# retsat.1 (All-trans-retinol 13,14-reductase), Danio rerio [A0JMQ8]

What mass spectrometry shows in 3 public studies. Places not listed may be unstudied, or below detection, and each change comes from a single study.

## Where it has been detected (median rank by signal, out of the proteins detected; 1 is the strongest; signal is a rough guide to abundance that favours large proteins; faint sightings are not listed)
- gastrointestinal tract | #250 of 1700 (1 study)
- liver | #1200 of 5200 (1 study)
- PAC2 cells | #1700 of 6400 (1 study)